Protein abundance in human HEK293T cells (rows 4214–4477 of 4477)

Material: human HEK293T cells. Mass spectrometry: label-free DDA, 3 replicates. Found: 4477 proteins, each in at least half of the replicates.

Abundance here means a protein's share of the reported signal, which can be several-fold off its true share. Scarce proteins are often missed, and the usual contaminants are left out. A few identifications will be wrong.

| rank | gene | protein name | amount (ppm) | found in |
| --- | --- | --- | --- | --- |
| 4214 | CDK13 | Cyclin-dependent kinase 13 | 2.4 | 3/3 |
| 4215 | EFNB1 | Ephrin-B1 | 2.3 | 3/3 |
| 4216 | CD59 | CD59 glycoprotein | 2.3 | 3/3 |
| 4217 | ARHGEF1 | Rho guanine nucleotide exchange factor 1 | 2.3 | 3/3 |
| 4218 | USP13 | Ubiquitin carboxyl-terminal hydrolase 13 | 2.3 | 3/3 |
| 4219 | HOXB6 | Homeobox protein Hox-B6 | 2.3 | 3/3 |
| 4220 | SEC24D | Protein transport protein Sec24D | 2.3 | 3/3 |
| 4221 | KCTD2 | BTB/POZ domain-containing protein KCTD2 | 2.3 | 3/3 |
| 4222 | CCNT1 | Cyclin-T1 | 2.3 | 3/3 |
| 4223 | PEX10 | Peroxisome biogenesis factor 10 | 2.3 | 3/3 |
| 4224 | BLOC1S4 | Biogenesis of lysosome-related organelles complex 1 subunit 4 | 2.3 | 3/3 |
| 4225 | IFT20 | Intraflagellar transport protein 20 homolog | 2.3 | 3/3 |
| 4226 | C1orf198 | Uncharacterized protein C1orf198 | 2.3 | 3/3 |
| 4227 | TMUB2 | Transmembrane and ubiquitin-like domain-containing protein 2 | 2.3 | 3/3 |
| 4228 | VCPIP1 | Deubiquitinating protein VCPIP1 | 2.3 | 3/3 |
| 4229 | COQ4 | Ubiquinone biosynthesis protein COQ4 homolog, mitochondrial | 2.3 | 3/3 |
| 4230 | SMUG1 | Single-strand selective monofunctional uracil DNA glycosylase | 2.3 | 3/3 |
| 4231 | DHX35 | Probable ATP-dependent RNA helicase DHX35 | 2.3 | 3/3 |
| 4232 | HEATR5A | HEAT repeat-containing protein 5A | 2.3 | 3/3 |
| 4233 | IQGAP3 | Ras GTPase-activating-like protein IQGAP3 | 2.3 | 3/3 |
| 4234 | AGPAT5 | 1-acyl-sn-glycerol-3-phosphate acyltransferase epsilon | 2.3 | 3/3 |
| 4235 | CDKN2C | Cyclin-dependent kinase 4 inhibitor C | 2.3 | 3/3 |
| 4236 | RNF123 | E3 ubiquitin-protein ligase RNF123 | 2.3 | 3/3 |
| 4237 | SLC25A38 | Mitochondrial glycine transporter | 2.2 | 3/3 |
| 4238 | GFPT2 | Glutamine--fructose-6-phosphate aminotransferase [isomerizing] 2 | 2.2 | 3/3 |
| 4239 | TBC1D7 | TBC1 domain family member 7 | 2.2 | 3/3 |
| 4240 | RBSN | Rabenosyn-5 | 2.2 | 3/3 |
| 4241 | NCEH1 | Neutral cholesterol ester hydrolase 1 | 2.2 | 3/3 |
| 4242 | CDC42EP2 | Cdc42 effector protein 2 | 2.2 | 3/3 |
| 4243 | MCUB | Calcium uniporter regulatory subunit MCUb, mitochondrial | 2.2 | 3/3 |
| 4244 | ARFRP1 | ADP-ribosylation factor-related protein 1 | 2.2 | 3/3 |
| 4245 | SCNM1 | Sodium channel modifier 1 | 2.2 | 3/3 |
| 4246 | CNRIP1 | CB1 cannabinoid receptor-interacting protein 1 | 2.1 | 3/3 |
| 4247 | COQ7 | NADPH-dependent 3-demethoxyubiquinone 3-hydroxylase, mitochondrial | 2.1 | 3/3 |
| 4248 | HAUS7 | HAUS augmin-like complex subunit 7 | 2.1 | 2/3 |
| 4249 | FAM210A | Protein FAM210A | 2.1 | 3/3 |
| 4250 | METAP1D | Methionine aminopeptidase 1D, mitochondrial | 2.1 | 3/3 |
| 4251 | ICMT | Protein-S-isoprenylcysteine O-methyltransferase | 2.1 | 3/3 |
| 4252 | AP4E1 | AP-4 complex subunit epsilon-1 | 2.1 | 3/3 |
| 4253 | MAD2L2 | Mitotic spindle assembly checkpoint protein MAD2B | 2.1 | 3/3 |
| 4254 | RASAL2 | Ras GTPase-activating protein nGAP | 2.1 | 3/3 |
| 4255 | ECSIT | Evolutionarily conserved signaling intermediate in Toll pathway, mitochondrial | 2.1 | 3/3 |
| 4256 | ERC1 | ELKS/Rab6-interacting/CAST family member 1 | 2.1 | 3/3 |
| 4257 | CDK3 | Cyclin-dependent kinase 3 | 2.1 | 2/3 |
| 4258 | DUSP11 | RNA/RNP complex-1-interacting phosphatase | 2.1 | 2/3 |
| 4259 | PFKFB3 | 6-phosphofructo-2-kinase/fructose-2,6-bisphosphatase 3 | 2.1 | 3/3 |
| 4260 | PKP2 | Plakophilin-2 | 2.1 | 3/3 |
| 4261 | OGG1 | N-glycosylase/DNA lyase | 2.1 | 3/3 |
| 4262 | SMC6 | Structural maintenance of chromosomes protein 6 | 2.1 | 3/3 |
| 4263 | ALKBH7 | Alpha-ketoglutarate-dependent dioxygenase alkB homolog 7, mitochondrial | 2 | 3/3 |
| 4264 | CTDNEP1 | CTD nuclear envelope phosphatase 1 | 2 | 3/3 |
| 4265 | COX19 | Cytochrome c oxidase assembly protein COX19 | 2 | 3/3 |
| 4266 | PIAS4 | E3 SUMO-protein ligase PIAS4 | 2 | 2/3 |
| 4267 | AMZ2 | Archaemetzincin-2 | 2 | 2/3 |
| 4268 | TERF2 | Telomeric repeat-binding factor 2 | 2 | 3/3 |
| 4269 | FAM204A | Protein FAM204A | 2 | 3/3 |
| 4270 | H2AC4 | Histone H2A type 1-B/E | 2 | 3/3 |
| 4271 | UBE2W | Ubiquitin-conjugating enzyme E2 W | 2 | 3/3 |
| 4272 | PDRG1 | p53 and DNA damage-regulated protein 1 | 2 | 3/3 |
| 4273 | CNNM3 | Metal transporter CNNM3 | 2 | 3/3 |
| 4274 | WHR1 | Winged helix repair factor 1 | 2 | 3/3 |
| 4275 | HEY1 | Hairy/enhancer-of-split related with YRPW motif protein 1 | 2 | 3/3 |
| 4276 | PCCA | Propionyl-CoA carboxylase alpha chain, mitochondrial | 2 | 3/3 |
| 4277 | STAG1 | Cohesin subunit SA-1 | 1.9 | 3/3 |
| 4278 | IGF2R | Cation-independent mannose-6-phosphate receptor | 1.9 | 2/3 |
| 4279 | RAB3A | Ras-related protein Rab-3A | 1.9 | 3/3 |
| 4280 | RFX1 | MHC class II regulatory factor RFX1 | 1.9 | 3/3 |
| 4281 | HOOK3 | Protein Hook homolog 3 | 1.9 | 3/3 |
| 4282 | PBLD | Phenazine biosynthesis-like domain-containing protein | 1.9 | 3/3 |
| 4283 | GSTM4 | Glutathione S-transferase Mu 4 | 1.9 | 3/3 |
| 4284 | PRKAR1B | cAMP-dependent protein kinase type I-beta regulatory subunit | 1.9 | 3/3 |
| 4285 | TMEM165 | Putative divalent cation/proton antiporter TMEM165 | 1.9 | 3/3 |
| 4286 | IKBKB | Inhibitor of nuclear factor kappa-B kinase subunit beta | 1.9 | 3/3 |
| 4287 | PKP4 | Plakophilin-4 | 1.9 | 3/3 |
| 4288 | ANKRD17 | Ankyrin repeat domain-containing protein 17 | 1.9 | 3/3 |
| 4289 | USP8 | Ubiquitin carboxyl-terminal hydrolase 8 | 1.9 | 3/3 |
| 4290 | NCR3LG1 | Natural cytotoxicity triggering receptor 3 ligand 1 | 1.9 | 3/3 |
| 4291 | IPO13 | Importin-13 | 1.9 | 3/3 |
| 4292 | CERT1 | Ceramide transfer protein | 1.9 | 3/3 |
| 4293 | EOLA1 | Protein EOLA1 | 1.8 | 3/3 |
| 4294 | TAOK3 | Serine/threonine-protein kinase TAO3 | 1.8 | 3/3 |
| 4295 | UAP1L1 | UDP-N-acetylhexosamine pyrophosphorylase-like protein 1 | 1.8 | 3/3 |
| 4296 | LAMC1 | Laminin subunit gamma-1 | 1.8 | 3/3 |
| 4297 | TM7SF2 | Delta(14)-sterol reductase TM7SF2 | 1.8 | 3/3 |
| 4298 | NHERF2 | Na(+)/H(+) exchange regulatory cofactor NHE-RF2 | 1.8 | 3/3 |
| 4299 | GALNT1 | Polypeptide N-acetylgalactosaminyltransferase 1 | 1.8 | 3/3 |
| 4300 | ARFGAP3 | ADP-ribosylation factor GTPase-activating protein 3 | 1.8 | 3/3 |
| 4301 | NKIRAS1 | NF-kappa-B inhibitor-interacting Ras-like protein 1 | 1.8 | 3/3 |
| 4302 | CCNQ | Cyclin-Q | 1.8 | 3/3 |
| 4303 | FTSJ1 | tRNA (cytidine(32)/guanosine(34)-2'-O)-methyltransferase | 1.8 | 3/3 |
| 4304 | PHKA2 | Phosphorylase b kinase regulatory subunit alpha, liver isoform | 1.8 | 3/3 |
| 4305 | ABCF3 | ATP-binding cassette sub-family F member 3 | 1.8 | 3/3 |
| 4306 | PTP4A1 | Protein tyrosine phosphatase type IVA 1 | 1.8 | 3/3 |
| 4307 | SNRNP35 | U11/U12 small nuclear ribonucleoprotein 35 kDa protein | 1.8 | 3/3 |
| 4308 | ZFAND2B | AN1-type zinc finger protein 2B | 1.8 | 3/3 |
| 4309 | STK3 | Serine/threonine-protein kinase 3 | 1.8 | 3/3 |
| 4310 | TAF9B | Transcription initiation factor TFIID subunit 9B | 1.8 | 3/3 |
| 4311 | ESPL1 | Separin | 1.7 | 2/3 |
| 4312 | PLEKHB2 | Pleckstrin homology domain-containing family B member 2 | 1.7 | 3/3 |
| 4313 | DPYSL4 | Dihydropyrimidinase-related protein 4 | 1.7 | 3/3 |
| 4314 | DDX19B | ATP-dependent RNA helicase DDX19B | 1.7 | 3/3 |
| 4315 | ARHGAP5 | Rho GTPase-activating protein 5 | 1.7 | 3/3 |
| 4316 | ALKBH2 | DNA oxidative demethylase ALKBH2 | 1.7 | 2/3 |
| 4317 | PRELID3B | PRELI domain containing protein 3B | 1.7 | 3/3 |
| 4318 | PRUNE1 | Exopolyphosphatase PRUNE1 | 1.7 | 2/3 |
| 4319 | GTPBP3 | 5-taurinomethyluridine-[tRNA] synthase subunit GTPB3, mitochondrial | 1.7 | 3/3 |
| 4320 | LRBA | Lipopolysaccharide-responsive and beige-like anchor protein | 1.7 | 3/3 |
| 4321 | RWDD2B | RWD domain-containing protein 2B | 1.7 | 3/3 |
| 4322 | FBRS | Probable fibrosin-1 | 1.7 | 3/3 |
| 4323 | TOR2A | Torsin-2A | 1.6 | 3/3 |
| 4324 | PDK3 | [Pyruvate dehydrogenase (acetyl-transferring)] kinase isozyme 3, mitochondrial | 1.6 | 2/3 |
| 4325 | LRRFIP1 | Leucine-rich repeat flightless-interacting protein 1 | 1.6 | 3/3 |
| 4326 | CLN5 | Bis(monoacylglycero)phosphate synthase CLN5 | 1.6 | 3/3 |
| 4327 | DGCR6 | Protein DGCR6 | 1.6 | 3/3 |
| 4328 | SLC4A2 | Anion exchange protein 2 | 1.6 | 3/3 |
| 4329 | NUSAP1 | Nucleolar and spindle-associated protein 1 | 1.6 | 3/3 |
| 4330 | KXD1 | KxDL motif-containing protein 1 | 1.6 | 3/3 |
| 4331 | STX2 | Syntaxin-2 | 1.6 | 3/3 |
| 4332 | PANK2 | Pantothenate kinase 2, mitochondrial | 1.6 | 3/3 |
| 4333 | AMN1 | Protein AMN1 homolog | 1.6 | 3/3 |
| 4334 | TIFA | TRAF-interacting protein with FHA domain-containing protein A | 1.6 | 3/3 |
| 4335 | MFGE8 | Lactadherin | 1.6 | 3/3 |
| 4336 | LRRC14 | Leucine-rich repeat-containing protein 14 | 1.6 | 3/3 |
| 4337 | RNF11 | RING finger protein 11 | 1.6 | 3/3 |
| 4338 | WRN | Bifunctional 3'-5' exonuclease/ATP-dependent helicase WRN | 1.5 | 3/3 |
| 4339 | POMP | Proteasome maturation protein | 1.5 | 3/3 |
| 4340 | TRNAU1AP | tRNA selenocysteine 1-associated protein 1 | 1.5 | 3/3 |
| 4341 | SPAG5 | Sperm-associated antigen 5 | 1.5 | 3/3 |
| 4342 | CCDC85B | Coiled-coil domain-containing protein 85B | 1.5 | 3/3 |
| 4343 | RING1 | E3 ubiquitin-protein ligase RING1 | 1.5 | 3/3 |
| 4344 | RAET1G | UL-16 binding protein 5 | 1.5 | 2/3 |
| 4345 | GNAQ | Guanine nucleotide-binding protein G(q) subunit alpha | 1.5 | 2/3 |
| 4346 | AMBRA1 | Activating molecule in BECN1-regulated autophagy protein 1 | 1.5 | 3/3 |
| 4347 | RAB2B | Ras-related protein Rab-2B | 1.5 | 3/3 |
| 4348 | L3HYPDH | Trans-3-hydroxy-L-proline dehydratase | 1.5 | 3/3 |
| 4349 | ABITRAM | Protein Abitram | 1.5 | 3/3 |
| 4350 | MLLT1 | Protein ENL | 1.5 | 2/3 |
| 4351 | BEND3 | BEN domain-containing protein 3 | 1.5 | 3/3 |
| 4352 | ANO10 | Anoctamin-10 | 1.5 | 3/3 |
| 4353 | ATOX1 | Copper transport protein ATOX1 | 1.5 | 2/3 |
| 4354 | ANKRD49 | Ankyrin repeat domain-containing protein 49 | 1.4 | 3/3 |
| 4355 | RBKS | Ribokinase | 1.4 | 3/3 |
| 4356 | FUOM | Fucose mutarotase | 1.4 | 3/3 |
| 4357 | ERCC2 | General transcription and DNA repair factor IIH helicase subunit XPD | 1.4 | 3/3 |
| 4358 | POLG | DNA polymerase subunit gamma-1 | 1.4 | 3/3 |
| 4359 | SLC4A7 | Sodium bicarbonate cotransporter 3 | 1.4 | 3/3 |
| 4360 | RCOR3 | REST corepressor 3 | 1.4 | 2/3 |
| 4361 | PPP3CB | Serine/threonine-protein phosphatase 2B catalytic subunit beta isoform | 1.3 | 3/3 |
| 4362 | WDR45 | WD repeat domain phosphoinositide-interacting protein 4 | 1.3 | 3/3 |
| 4363 | LARP1B | La-related protein 1B | 1.3 | 3/3 |
| 4364 | NEK6 | Serine/threonine-protein kinase Nek6 | 1.3 | 3/3 |
| 4365 | ANXA3 | Annexin A3 | 1.3 | 3/3 |
| 4366 | RAB43 | Ras-related protein Rab-43 | 1.3 | 3/3 |
| 4367 | APAF1 | Apoptotic protease-activating factor 1 | 1.3 | 3/3 |
| 4368 | KRAS | GTPase KRas | 1.3 | 3/3 |
| 4369 | EHBP1 | EH domain-binding protein 1 | 1.3 | 2/3 |
| 4370 | VPS11 | Vacuolar protein sorting-associated protein 11 homolog | 1.3 | 3/3 |
| 4371 | RAB39B | Ras-related protein Rab-39B | 1.3 | 3/3 |
| 4372 | APOBEC3B | DNA dC->dU-editing enzyme APOBEC-3B | 1.3 | 3/3 |
| 4373 | NDRG2 | Protein NDRG2 | 1.3 | 3/3 |
| 4374 | TRMU | Mitochondrial tRNA-specific 2-thiouridylase 1 | 1.3 | 3/3 |
| 4375 | ATP2B4 | Plasma membrane calcium-transporting ATPase 4 | 1.3 | 2/3 |
| 4376 | CTTNBP2NL | CTTNBP2 N-terminal-like protein | 1.3 | 3/3 |
| 4377 | ZC3H18 | Zinc finger CCCH domain-containing protein 18 | 1.3 | 2/3 |
| 4378 | EIF1B | Eukaryotic translation initiation factor 1b | 1.3 | 3/3 |
| 4379 | UBE3D | E3 ubiquitin-protein ligase E3D | 1.3 | 2/3 |
| 4380 | PCF11 | Pre-mRNA cleavage complex 2 protein Pcf11 | 1.3 | 3/3 |
| 4381 | STXBP6 | Syntaxin-binding protein 6 | 1.2 | 3/3 |
| 4382 | BARGIN | Bargin | 1.2 | 3/3 |
| 4383 | CNPY4 | Protein canopy homolog 4 | 1.2 | 3/3 |
| 4384 | CDC25C | M-phase inducer phosphatase 3 | 1.2 | 3/3 |
| 4385 | ATP1A2 | Sodium/potassium-transporting ATPase subunit alpha-2 | 1.2 | 2/3 |
| 4386 | TUT7 | Terminal uridylyltransferase 7 | 1.2 | 2/3 |
| 4387 | CXXC1 | CXXC-type zinc finger protein 1 | 1.2 | 3/3 |
| 4388 | APLP2 | Amyloid beta precursor like protein 2 | 1.2 | 3/3 |
| 4389 | MLST8 | Target of rapamycin complex subunit LST8 | 1.2 | 3/3 |
| 4390 | TMEM209 | Transmembrane protein 209 | 1.2 | 3/3 |
| 4391 | MAFG | Transcription factor MafG | 1.2 | 3/3 |
| 4392 | LDHC | L-lactate dehydrogenase C chain | 1.2 | 2/3 |
| 4393 | MED19 | Mediator of RNA polymerase II transcription subunit 19 | 1.2 | 3/3 |
| 4394 | KIF18B | Kinesin-like protein KIF18B | 1.2 | 3/3 |
| 4395 | PIAS2 | E3 SUMO-protein ligase PIAS2 | 1.2 | 3/3 |
| 4396 | TIMM21 | Mitochondrial import inner membrane translocase subunit Tim21 | 1.2 | 3/3 |
| 4397 | RAPGEF6 | Rap guanine nucleotide exchange factor 6 | 1.2 | 3/3 |
| 4398 | MFN1 | Mitofusin-1 | 1.2 | 3/3 |
| 4399 | NARF | Nuclear prelamin A recognition factor | 1.1 | 3/3 |
| 4400 | CRBN | Protein cereblon | 1.1 | 3/3 |
| 4401 | TARBP2 | RISC-loading complex subunit TARBP2 | 1.1 | 3/3 |
| 4402 | MMS22L | Protein MMS22-like | 1.1 | 3/3 |
| 4403 | KDM3A | Lysine-specific demethylase 3A | 1.1 | 3/3 |
| 4404 | CANT1 | Soluble calcium-activated nucleotidase 1 | 1.1 | 2/3 |
| 4405 | NUDT6 | Nucleoside diphosphate-linked moiety X motif 6 | 1.1 | 3/3 |
| 4406 | URGCP | Up-regulator of cell proliferation | 1.1 | 3/3 |
| 4407 | MCRIP2 | MAPK regulated corepressor interacting protein 2 | 1.1 | 3/3 |
| 4408 | GATAD1 | GATA zinc finger domain-containing protein 1 | 1 | 3/3 |
| 4409 | HECTD3 | E3 ubiquitin-protein ligase HECTD3 | 1 | 3/3 |
| 4410 | KIFC1 | Kinesin-like protein KIFC1 | 1 | 3/3 |
| 4411 | PRC1 | Protein regulator of cytokinesis 1 | 1 | 3/3 |
| 4412 | SZRD1 | SUZ RNA-binding domain-containing | 1 | 3/3 |
| 4413 | GPR107 | Protein GPR107 | 0.97 | 3/3 |
| 4414 | BUD13 | BUD13 homolog | 0.96 | 3/3 |
| 4415 | RNF126 | E3 ubiquitin-protein ligase RNF126 | 0.96 | 2/3 |
| 4416 | SMARCD1 | SWI/SNF-related matrix-associated actin-dependent regulator of chromatin subfamily D member 1 | 0.95 | 2/3 |
| 4417 | EEF1AKMT4 | EEF1A lysine methyltransferase 4 | 0.93 | 2/3 |
| 4418 | SERPINB9 | Serpin B9 | 0.92 | 2/3 |
| 4419 | NEDD4 | E3 ubiquitin-protein ligase NEDD4 | 0.91 | 3/3 |
| 4420 | HPS3 | BLOC-2 complex member HPS3 | 0.9 | 3/3 |
| 4421 | PUM2 | Pumilio homolog 2 | 0.9 | 2/3 |
| 4422 | FBXL15 | F-box/LRR-repeat protein 15 | 0.89 | 3/3 |
| 4423 | LIN7A | Protein lin-7 homolog A | 0.89 | 3/3 |
| 4424 | TMEM223 | Transmembrane protein 223 | 0.88 | 3/3 |
| 4425 | PDSS1 | All trans-polyprenyl-diphosphate synthase PDSS1 | 0.87 | 2/3 |
| 4426 | CEP170B | Centrosomal protein of 170 kDa protein B | 0.86 | 2/3 |
| 4427 | FHIT | Bis(5'-adenosyl)-triphosphatase | 0.85 | 3/3 |
| 4428 | CBR3 | Carbonyl reductase [NADPH] 3 | 0.83 | 2/3 |
| 4429 | TUBGCP4 | Gamma-tubulin complex component 4 | 0.83 | 2/3 |
| 4430 | ALG13 | UDP-N-acetylglucosamine transferase subunit ALG13 | 0.83 | 3/3 |
| 4431 | MTERF1 | Transcription termination factor 1, mitochondrial | 0.82 | 2/3 |
| 4432 | LRRC1 | Leucine-rich repeat-containing protein 1 | 0.8 | 2/3 |
| 4433 | MYO19 | Unconventional myosin-XIX | 0.8 | 3/3 |
| 4434 | C1orf43 | Protein C1orf43 | 0.8 | 2/3 |
| 4435 | PTPRS | Receptor-type tyrosine-protein phosphatase S | 0.79 | 3/3 |
| 4436 | RBM18 | Probable RNA-binding protein 18 | 0.78 | 3/3 |
| 4437 | MAP1A | Microtubule-associated protein 1A | 0.77 | 3/3 |
| 4438 | COQ10B | Coenzyme Q-binding protein COQ10 homolog B, mitochondrial | 0.77 | 3/3 |
| 4439 | DNAJC30 | DnaJ homolog subfamily C member 30, mitochondrial | 0.77 | 3/3 |
| 4440 | DPH6 | Diphthine--ammonia ligase | 0.76 | 3/3 |
| 4441 | F8A1 | 40-kDa huntingtin-associated protein | 0.75 | 2/3 |
| 4442 | RASSF2 | Ras association domain-containing protein 2 | 0.75 | 2/3 |
| 4443 | SIRT2 | NAD-dependent protein deacetylase sirtuin-2 | 0.74 | 2/3 |
| 4444 | HELB | DNA helicase B | 0.74 | 3/3 |
| 4445 | FBXO17 | F-box only protein 17 | 0.73 | 3/3 |
| 4446 | PDLIM4 | PDZ and LIM domain protein 4 | 0.73 | 2/3 |
| 4447 | HOXC9 | Homeobox protein Hox-C9 | 0.72 | 3/3 |
| 4448 | COMMD6 | COMM domain-containing protein 6 | 0.72 | 3/3 |
| 4449 | DHRSX | Polyprenol dehydrogenase | 0.71 | 3/3 |
| 4450 | ATG2B | Autophagy-related protein 2 homolog B | 0.7 | 3/3 |
| 4451 | RAP2C | Ras-related protein Rap-2c | 0.68 | 3/3 |
| 4452 | NUDT11 | Diphosphoinositol polyphosphate phosphohydrolase 3-beta | 0.68 | 3/3 |
| 4453 | SLIT2 | Slit homolog 2 protein | 0.63 | 2/3 |
| 4454 | ACTR1B | Beta-centractin | 0.63 | 3/3 |
| 4455 | RUFY3 | Protein RUFY3 | 0.62 | 3/3 |
| 4456 | SNAP47 | Synaptosomal-associated protein 47 | 0.62 | 3/3 |
| 4457 | SERINC1 | Serine incorporator 1 | 0.61 | 3/3 |
| 4458 | SLC25A36 | Solute carrier family 25 member 36 | 0.61 | 3/3 |
| 4459 | SPPL2A | Signal peptide peptidase-like 2A | 0.6 | 3/3 |
| 4460 | TARS3 | Threonine--tRNA ligase 2, cytoplasmic | 0.6 | 3/3 |
| 4461 | RAB30 | Ras-related protein Rab-30 | 0.57 | 3/3 |
| 4462 | ANKRD16 | Ankyrin repeat domain-containing protein 16 | 0.54 | 3/3 |
| 4463 | DCUN1D3 | DCN1-like protein 3 | 0.53 | 3/3 |
| 4464 | TCEA2 | Transcription elongation factor A protein 2 | 0.5 | 3/3 |
| 4465 | UBB | Polyubiquitin-B | 0.48 | 3/3 |
| 4466 | NOCT | Nocturnin | 0.47 | 2/3 |
| 4467 | PPP1R3D | Protein phosphatase 1 regulatory subunit 3D | 0.46 | 3/3 |
| 4468 | GNAO1 | Guanine nucleotide-binding protein G(o) subunit alpha | 0.46 | 2/3 |
| 4469 | RAB22A | Ras-related protein Rab-22A | 0.45 | 3/3 |
| 4470 | PAAF1 | Proteasomal ATPase-associated factor 1 | 0.43 | 2/3 |
| 4471 | XXYLT1 | Xyloside xylosyltransferase 1 | 0.42 | 2/3 |
| 4472 | CIB1 | Calcium and integrin-binding protein 1 | 0.41 | 3/3 |
| 4473 | DHRS2 | Dehydrogenase/reductase SDR family member 2, mitochondrial | 0.4 | 3/3 |
| 4474 | MAPK12 | Mitogen-activated protein kinase 12 | 0.38 | 3/3 |
| 4475 | APOL2 | Apolipoprotein L2 | 0.32 | 3/3 |
| 4476 | PTOV1 | Prostate tumor-overexpressed gene 1 protein | 0.3 | 2/3 |
| 4477 | RHOQ | Rho-related GTP-binding protein RhoQ | 0.13 | 2/3 |